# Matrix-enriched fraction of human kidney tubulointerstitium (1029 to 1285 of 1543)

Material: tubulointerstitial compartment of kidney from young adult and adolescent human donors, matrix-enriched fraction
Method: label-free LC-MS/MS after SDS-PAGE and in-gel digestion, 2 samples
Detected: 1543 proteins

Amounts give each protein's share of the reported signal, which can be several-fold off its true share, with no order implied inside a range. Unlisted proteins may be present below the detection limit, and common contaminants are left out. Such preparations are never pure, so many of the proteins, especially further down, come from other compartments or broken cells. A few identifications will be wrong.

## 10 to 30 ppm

| gene | accession | protein |
| --- | --- | --- |
| A0A087WUQ6 | A0A087WUQ6 | Glutathione peroxidase |
| ACOX2 | Q99424 | Peroxisomal acyl-coenzyme A oxidase 2 |
| AGT | Q86U78 | Angiotensinogen (Serine (Or cysteine) proteinase inhibitor, clade A (Alpha-1 antiproteinase, antitrypsin), member 8) |
| ALDOA | P04075 | Fructose-bisphosphate aldolase A |
| AP1B1 | Q10567 | AP-1 complex subunit beta-1 |
| APEX1 | P27695 | DNA repair nuclease/redox regulator APEX1 |
| APOO | Q9BUR5 | MICOS complex subunit MIC26 |
| ARMCX1 | Q9P291 | Armadillo repeat-containing X-linked protein 1 |
| ARMT1 | Q9H993 | Damage-control phosphatase ARMT1 |
| ARPC2 | A0A024R408 | ARP2/3 complex 34 kDa subunit |
| ATL3 | F5H6I7 | Atlastin-3 |
| ATP6V1D | Q8N5Z9 | ATPase, H+ transporting, lysosomal 34kDa, V1 subunit D |
| ATP6V1G1 | O75348 | V-type proton ATPase subunit G 1 |
| ATPAF1 | H0YEW4 | ATP synthase mitochondrial F1 complex assembly factor 1 |
| BCKDHB | B7ZB80 | cDNA, FLJ79444, highly similar to 2-oxoisovalerate dehydrogenase subunit beta, mitochondrial |
| BOP1 | A8K3R2 | Ribosome biogenesis protein BOP1 |
| C12orf10 | Q96CT6 | C12orf10 protein |
| C19orf70 | A0A140TA84 | MICOS complex subunit MIC13 |
| C8orf82 | H0YF29 | UPF0598 protein C8orf82 |
| CA3 | B4DUJ3 | cDNA FLJ52895, highly similar to Carbonic anhydrase 3 |
| CAB39 | Q9Y376 | Calcium-binding protein 39 |
| CDH1 | Q9UII7 | E-cadherin |
| CKB | A0A0S2Z471 | Creatine kinase brain isoform 2 |
| CLTA | P09496 | Clathrin light chain A |
| COPB2 | P35606 | Coatomer subunit beta' |
| COPG1 | Q9Y678 | Coatomer subunit gamma-1 |
| CSNK1A1 | D6REM4 | Casein kinase I isoform alpha |
| D2HGDH | Q8N465 | D-2-hydroxyglutarate dehydrogenase, mitochondrial |
| DAP3 | P51398 | Small ribosomal subunit protein mS29 |
| DDX6 | P26196 | Probable ATP-dependent RNA helicase DDX6 |
| DES | P17661 | Desmin |
| DGLUCY | H0YB09 | D-glutamate cyclase |
| DKC1 | O60832 | H/ACA ribonucleoprotein complex subunit DKC1 |
| DNAJA2 | O60884 | DnaJ homolog subfamily A member 2 |
| DPYSL2 | Q16555 | Dihydropyrimidinase-related protein 2 |
| EEFSEC | P57772 | Selenocysteine-specific elongation factor |
| EIF2S2 | B5BU01 | eukaryotic translation initiation factor 2 beta |
| EIF3D | O15371 | Eukaryotic translation initiation factor 3 subunit D |
| EIF3E | E5RGA2 | Eukaryotic translation initiation factor 3 subunit E |
| EPB41L5 | Q9HCM4 | Band 4.1-like protein 5 |
| F5H5P2 | F5H5P2 | 2-oxoisovalerate dehydrogenase subunit alpha |
| FASTKD2 | B3KMB8 | cDNA FLJ10654 fis, clone NT2RP2005901, highly similar to FAST kinase domains-containing protein 2 |
| FBLN5 | G3V4U0 | Fibulin-5 |
| GCAT | O75600 | 2-amino-3-ketobutyrate coenzyme A ligase, mitochondrial |
| GCLM | P48507 | Glutamate--cysteine ligase regulatory subunit |
| GGCT | O75223 | Gamma-glutamylcyclotransferase |
| GLDC | P23378 | Glycine dehydrogenase (decarboxylating), mitochondrial |
| GLRX5 | Q86SX6 | Glutaredoxin-related protein 5, mitochondrial |
| GNG12 | Q53GD1 | Guanine nucleotide-binding protein subunit gamma |
| GPNMB | B2R5R1 | cDNA, FLJ92578, highly similar to Homo sapiens glycoprotein (transmembrane) nmb (GPNMB), mRNA |
| GPT2 | Q8TD30 | Alanine aminotransferase 2 |
| GUK1 | A0A024R3U5 | guanylate kinase 1, isoform CRA_b |
| H1-5 | P16401 | Histone H1.5 |
| H3F3AP6 | Q6TXQ4 | H3L-like histone |
| HDGF | B2RDE8 | cDNA, FLJ96580, highly similar to Homo sapiens hepatoma-derived growth factor (high-mobility group protein 1-like) (HDGF), mRNA |
| HEATR1 | B2RWN5 | HEAT repeat containing 1 |
| HSPA4L | E9PDE8 | Heat shock 70 kDa protein 4L |
| IDH3B | O43837 | Isocitrate dehydrogenase [NAD] subunit beta, mitochondrial |
| IK | Q13123 | Protein Red |
| KCTD14 | Q9BQ13 | BTB/POZ domain-containing protein KCTD14 |
| KPNA6 | O60684 | Importin subunit alpha-7 |
| LACTB | P83111 | Serine beta-lactamase-like protein LACTB, mitochondrial |
| LAMA4 | Q16363 | Laminin subunit alpha-4 |
| LIPC | A8K1Z7 | cDNA FLJ78578, highly similar to Homo sapiens lipase, hepatic (LIPC), mRNA |
| LRRC59 | Q96AG4 | Leucine-rich repeat-containing protein 59 |
| MB | F2Z2F1 | Myoglobin |
| MFAP4 | P55083 | Microfibril-associated glycoprotein 4 |
| MPI | H3BUZ9 | mannose-6-phosphate isomerase |
| MRPL23 | B2R9J4 | cDNA, FLJ94423, highly similar to Homo sapiens mitochondrial ribosomal protein L23 (MRPL23), nuclear gene encoding mitochondrial protein, mRNA |
| MRPL37 | S4R369 | 39S ribosomal protein L37, mitochondrial |
| MRPL49 | Q13405 | Large ribosomal subunit protein mL49 |
| MRPS16 | A6ND22 | 28S ribosomal protein S16, mitochondrial |
| MRPS2 | A0A024R8D4 | mitochondrial ribosomal protein S2, isoform CRA_a |
| MRPS27 | B4DT94 | cDNA FLJ53652, highly similar to Mitochondrial 28S ribosomal protein S27 |
| NDUFA2 | O43678 | NADH dehydrogenase [ubiquinone] 1 alpha subcomplex subunit 2 |
| NDUFA8 | P51970 | NADH dehydrogenase [ubiquinone] 1 alpha subcomplex subunit 8 |
| NDUFB9 | E9PF49 | NADH dehydrogenase [ubiquinone] 1 beta subcomplex subunit 9 |
| NFIC | Q6FI30 | Nuclear factor 1 |
| NOP9 | Q5HYL4 | Uncharacterized protein DKFZp686E1893 |
| NRF1 | C9JP85 | Nuclear respiratory factor 1 |
| OPA1 | E5KLM0 | mitochondrial dynamin-like 120 kDa protein |
| PAPLN | O95428 | Papilin |
| PAX8 | Q06710 | Paired box protein Pax-8 |
| PDK3 | Q15120 | [Pyruvate dehydrogenase (acetyl-transferring)] kinase isozyme 3, mitochondrial |
| PGAM1 | P18669 | Phosphoglycerate mutase 1 |
| PIN1 | Q13526 | Peptidyl-prolyl cis-trans isomerase NIMA-interacting 1 |
| PKP2 | Q99959 | Plakophilin-2 |
| PKP4 | Q99569 | Plakophilin-4 |
| POLR2B | B4DH29 | DNA-directed RNA polymerase subunit beta |
| PPIL3 | Q9H2H8 | Peptidyl-prolyl cis-trans isomerase-like 3 |
| PPP2R2A | Q56VW8 | Serine/threonine-protein phosphatase 2A 55 kDa regulatory subunit B |
| PRKCA | Q2TSD3 | Protein kinase C |
| PRORP | O15091 | Mitochondrial ribonuclease P catalytic subunit |
| PRPF19 | Q9UMS4 | Pre-mRNA-processing factor 19 |
| PRPF39 | Q9NWR1 | cDNA FLJ20666 fis, clone KAIA608 |
| PSMA6 | Q9BZ93 | prosomal P27K protein |
| PSMA7 | Q05DH1 | Proteasome subunit alpha type |
| PTGES2 | Q9H7Z7 | Prostaglandin E synthase 2 |
| PTRH1 | A0A096LP22 | Probable peptidyl-tRNA hydrolase |
| PYGB | P11216 | Glycogen phosphorylase, brain form |
| RAD50 | Q92878 | DNA repair protein RAD50 |
| RANBP2 | P49792 | E3 SUMO-protein ligase RanBP2 |
| RBM8A | Q9Y5S9 | RNA-binding protein 8A |
| RBP2 | P50120 | Retinol-binding protein 2 |
| RCC1 | P18754 | Regulator of chromosome condensation |
| RDX | Q05CU6 | RDX protein |
| RMND1 | Q5SZ82 | Required for meiotic nuclear division protein 1 homolog |
| RPF2 | Q5VXN0 | Ribosome production factor 2 homolog |
| RPL23A | K7EJV9 | 60S ribosomal protein L23a |
| RPL28 | H0YKD8 | 60S ribosomal protein L28 |
| RTKN | Q9BST9 | Rhotekin |
| SDCBP | G5EA09 | syndecan binding protein (syntenin), isoform CRA_a |
| SEC23A | F5H365 | protein transport protein Sec23A |
| SEC24C | B4DSN3 | cDNA FLJ60345, highly similar to Protein transport protein Sec24C |
| SHPK | A0A0B4J2A0 | Uncharacterized protein |
| SLC25A20 | B4DWZ5 | cDNA FLJ53016, highly similar to Mitochondrial carnitine/acylcarnitine carrier protein |
| SNX12 | A0A087X0R6 | Sorting nexin-12 |
| SNX17 | B4DQ37 | cDNA FLJ56223, highly similar to Sorting nexin-17 |
| SNX9 | B3KXH8 | cDNA FLJ45417 fis, clone BRHIP3033811, highly similar to Sorting nexin-9 |
| SPP2 | Q13103 | Secreted phosphoprotein 24 |
| SRSF8 | Q9BRL6 | Serine/arginine-rich splicing factor 8 |
| TBP | B4DPC1 | cDNA FLJ51920, highly similar to TATA-box-binding protein |
| TEFM | Q96QE5 | Transcription elongation factor, mitochondrial |
| TEX10 | Q9NXF1 | Testis-expressed protein 10 |
| TKT | A0A0B4J1R6 | Transketolase |
| TNS3 | Q68CZ2 | Tensin-3 |
| TOP2B | Q02880 | DNA topoisomerase 2-beta |
| TRMT112 | Q9UI30 | Multifunctional methyltransferase subunit TRM112-like protein |
| U2AF2 | B5BU25 | U2 small nuclear RNA auxiliary factor 2 isoform b |
| UBE2L3 | P68036 | Ubiquitin-conjugating enzyme E2 L3 |
| UGP2 | E7EUC7 | UTP--glucose-1-phosphate uridylyltransferase |
| UGT2A3 | Q6UWM9 | UDP-glucuronosyltransferase 2A3 |
| V-kappa-3 | A0N5G5 | Rheumatoid factor D5 light chain |
| VPS4B | A8K4G7 | cDNA FLJ78528, highly similar to Homo sapiens vacuolar protein sorting 4B (yeast) (VPS4B), mRNA |
| WDR12 | Q9GZL7 | Ribosome biogenesis protein WDR12 |
| XPO1 | O14980 | Exportin-1 |

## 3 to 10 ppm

| gene name | accession | protein |
| --- | --- | --- |
| A0A0B4J203 | A0A0B4J203 | receptor protein-tyrosine kinase |
| A1BG | P04217 | Alpha-1B-glycoprotein |
| AARS2 | Q5JTZ9 | Alanine--tRNA ligase, mitochondrial |
| AASS | Q9UDR5 | Alpha-aminoadipic semialdehyde synthase, mitochondrial |
| AATF | Q9NY61 | Protein AATF |
| ACSS1 | Q6ZV30 | acetyl-coenzyme A synthetase |
| AFG1L | Q8WV93 | AFG1-like ATPase |
| AKAP8 | Q8NE02 | AKAP8 protein |
| ALDH1L2 | B4DTU7 | 10-formyltetrahydrofolate dehydrogenase |
| AP3D1 | O14617 | AP-3 complex subunit delta-1 |
| ATP6V1C1 | P21283 | V-type proton ATPase subunit C 1 |
| BAZ1B | Q9UIG0 | Tyrosine-protein kinase BAZ1B |
| BOLA2 | Q9H3K6 | BolA-like protein 2 |
| CA4 | K7EKY5 | Carbonic anhydrase 4 |
| CHMP4A | E9PQ80 | Charged multivesicular body protein 4a |
| CLYBL | Q5JVC0 | Citrate lyase subunit beta-like protein, mitochondrial |
| COL14A1 | Q05707 | Collagen alpha-1(XIV) chain |
| COMTD1 | B4DY64 | cDNA FLJ52132, highly similar to Catechol-O-methyltransferasedomain-containing protein 1 |
| CPT1A | B2RAQ8 | cDNA, FLJ95058, highly similar to Homo sapiens carnitine palmitoyltransferase 1A (liver) (CPT1A),nuclear gene encoding mitochondrial protein, mRNA |
| CTNNBL1 | Q8WYA6 | Beta-catenin-like protein 1 |
| CTSB | P07858 | Cathepsin B |
| CYP27B1 | O15528 | 25-hydroxyvitamin D-1 alpha hydroxylase, mitochondrial |
| CYP4F3 | B7Z442 | cDNA FLJ56100, highly similar to Cytochrome P450 4F2 |
| DNAJC9 | Q8WXX5 | DnaJ homolog subfamily C member 9 |
| DPP4 | P27487 | Dipeptidyl peptidase 4 |
| E9PKF3 | E9PKF3 | Acetyl-CoA acetyltransferase, mitochondrial |
| EIF4G1 | E7EX73 | eukaryotic translation initiation factor 4 gamma 1 |
| ENTPD5 | O75356 | Nucleoside diphosphate phosphatase ENTPD5 |
| EPS8L2 | Q9H6S3 | Epidermal growth factor receptor kinase substrate 8-like protein 2 |
| ESYT2 | H7BXI1 | Extended synaptotagmin-2 |
| FLOT1 | A0A140T9R1 | Flotillin-1 |
| FLOT2 | Q6FG43 | FLOT2 protein |
| FUBP3 | Q96I24 | Far upstream element-binding protein 3 |
| FXR1 | B4DM21 | cDNA FLJ58021, highly similar to Fragile X mental retardation syndrome-related protein 1 |
| GNAS | Q5JWF2 | Guanine nucleotide-binding protein G(s) subunit alpha isoforms XLas |
| GRSF1 | B7Z3R7 | cDNA FLJ55466, highly similar to G-rich sequence factor 1 |
| GSTZ1 | G3V5T0 | maleylacetoacetate isomerase |
| HBD | P02042 | Hemoglobin subunit delta |
| HIBADH | P31937 | 3-hydroxyisobutyrate dehydrogenase, mitochondrial |
| HLA-DRA | P01903 | HLA class II histocompatibility antigen, DR alpha chain |
| HMGB2 | P26583 | High mobility group protein B2 |
| HNMT | B4DWC1 | cDNA FLJ51345, highly similar to Histamine N-methyltransferase |
| HNRNPAB | D6RBZ0 | Heterogeneous nuclear ribonucleoprotein A/B |
| HNRNPLL | Q8WVV9 | Heterogeneous nuclear ribonucleoprotein L-like |
| HSD17B11 | Q8NBQ5 | Estradiol 17-beta-dehydrogenase 11 |
| HYOU1 | A0A087WWI4 | Hypoxia up-regulated protein 1 |
| IDNK | Q5T6J8 | Probable gluconokinase |
| IGKV3-15 | P01624 | Immunoglobulin kappa variable 3-15 |
| IMP3 | Q9NV31 | U3 small nucleolar ribonucleoprotein protein IMP3 |
| IPO4 | H0YN14 | Importin-4 |
| LUC7L3 | A8K3C5 | cDNA FLJ77715, highly similar to Homo sapiens cisplatin resistance-associated overexpressed protein(LUC7A), mRNA |
| MAK16 | Q9BXY0 | Protein MAK16 homolog |
| MBD1 | Q9UIS9 | Methyl-CpG-binding domain protein 1 |
| MDN1 | Q9NU22 | Midasin |
| MGMT | B4DEE8 | cDNA FLJ56323, highly similar to Methylated-DNA--protein-cysteinemethyltransferase |
| MKI67IP | B4DSM4 | cDNA FLJ57495, highly similar to MKI67 FHA domain-interacting nucleolar phosphoprotein |
| MOGS | A8K9K4 | cDNA FLJ75504, highly similar to Homo sapiens glucosidase I, mRNA |
| MRPL1 | Q9BYD6 | Large ribosomal subunit protein uL1m |
| MRPL13 | Q9BYD1 | Large ribosomal subunit protein uL13m |
| MRPS22 | P82650 | Small ribosomal subunit protein mS22 |
| NAT10 | Q9H0A0 | RNA cytidine acetyltransferase |
| NDUFA11 | Q86Y39 | NADH dehydrogenase [ubiquinone] 1 alpha subcomplex subunit 11 |
| NEDD4 | H0Y8X6 | E3 ubiquitin-protein ligase NEDD4 |
| NIT2 | H7C579 | Omega-amidase NIT2 |
| NOL10 | Q9BSC4 | Nucleolar protein 10 |
| NOL9 | Q5SY16 | Polynucleotide 5'-hydroxyl-kinase NOL9 |
| NPHS2 | Q9NP85 | Podocin |
| NTPCR | Q5TDF0 | Cancer-related nucleoside-triphosphatase |
| NUBP2 | Q9Y5Y2 | Cytosolic Fe-S cluster assembly factor NUBP2 |
| NUDT21 | H3BND3 | Cleavage and polyadenylation-specificity factor subunit 5 |
| NUP98 | P52948 | Nuclear pore complex protein Nup98-Nup96 |
| OSBPL8 | Q9BZF1 | Oxysterol-binding protein-related protein 8 |
| PCYOX1 | B7Z3Y2 | cDNA FLJ51879, highly similar to Prenylcysteine oxidase |
| PDLIM5 | Q59FC9 | enigma homolog |
| PDS5B | Q9NTI5 | Sister chromatid cohesion protein PDS5 homolog B |
| PDSS2 | B2RE48 | cDNA, FLJ96928, highly similar to Homo sapiens candidate tumor suppressor protein (LOC57107), mRNA |
| PIPOX | Q6IAJ9 | Pipox protein |
| PKLR | Q16715 | pyruvate kinase |
| PMPCB | B3KM34 | cDNA FLJ10132 fis, clone HEMBA1003046, highly similar to Mitochondrial-processing peptidase subunit beta, mitochondrial |
| POLR2C | P19387 | DNA-directed RNA polymerase II subunit RPB3 |
| PRKAB1 | B4DVP2 | cDNA FLJ57208, highly similar to 5'-AMP-activated protein kinase subunit beta-1 |
| PRPF38A | Q8NAV1 | Pre-mRNA-splicing factor 38A |
| PRPF4B | B4DZQ5 | cDNA FLJ51417, highly similar to Serine/threonine-protein kinase PRP4 homolog |
| PSIP1 | O75475 | PC4 and SFRS1-interacting protein |
| PSMD11 | B4DTS5 | cDNA FLJ58882, highly similar to 26S proteasome non-ATPase regulatory subunit 11 |
| PTGR1 | Q14914 | Prostaglandin reductase 1 |
| RAD23B | B7ZA74 | cDNA, FLJ79088, highly similar to UV excision repair protein RAD23 homolog B |
| RBM19 | Q9Y4C8 | Probable RNA-binding protein 19 |
| RFC5 | Q6LES9 | Rfc5 protein |
| RHOT2 | Q8IXI1 | Mitochondrial Rho GTPase 2 |
| RPS4Y1 | P22090 | Small ribosomal subunit protein eS4, Y isoform 1 |
| RPSA | P08865 | Small ribosomal subunit protein uS2 |
| RRAS | P10301 | Ras-related protein R-Ras |
| S6B2A1 | S6B2A1 | IgG L chain |
| SACM1L | Q9NTJ5 | Phosphatidylinositol-3-phosphatase SAC1 |
| SCRN2 | J3QL71 | Secernin-2 |
| SEC22B | O75396 | Vesicle-trafficking protein SEC22b |
| SEPSECS | A1A4F3 | O-phosphoseryl-tRNA(Sec) selenium transferase |
| SERPINB1 | P30740 | Leukocyte elastase inhibitor |
| SLC13A3 | B4DF27 | cDNA FLJ59488, highly similar to Solute carrier family 13 member 3 |
| SLC22A2 | O15244 | Solute carrier family 22 member 2 |
| SMC1A | Q14683 | Structural maintenance of chromosomes protein 1A |
| SMC3 | Q86VX4 | Structural maintenance of chromosomes protein |
| SNX4 | O95219 | Sorting nexin-4 |
| SPR | P35270 | Sepiapterin reductase |
| SRI | P30626 | Sorcin |
| SSRP1 | Q08945 | FACT complex subunit SSRP1 |
| STAT1 | P42224 | Signal transducer and activator of transcription 1-alpha/beta |
| STUB1 | Q9UNE7 | E3 ubiquitin-protein ligase CHIP |
| SYNCRIP | B2R8Z8 | cDNA, FLJ94136, highly similar to Homo sapiens synaptotagmin binding, cytoplasmic RNA interacting protein (SYNCRIP), mRNA |
| TFB2M | A0A024R5R8 | rRNA adenine N(6)-methyltransferase |
| TFEB | B1AKB5 | transcription factor EB |
| TMEM201 | Q5SNT2 | Transmembrane protein 201 |
| TMLHE | Q9NVH6 | Trimethyllysine dioxygenase, mitochondrial |
| TOR1AIP1 | Q5JTV8 | Torsin-1A-interacting protein 1 |
| TUBB2B | Q9BVA1 | Tubulin beta-2B chain |
| UBA2 | Q9UBT2 | SUMO-activating enzyme subunit 2 |
| WARS2 | Q9UGM6 | Tryptophan--tRNA ligase, mitochondrial |
| WDR74 | Q6RFH5 | WD repeat-containing protein 74 |
| YBX1 | Q6PKI6 | Ybx1 protein |
| YWHAQ | P27348 | 14-3-3 protein theta |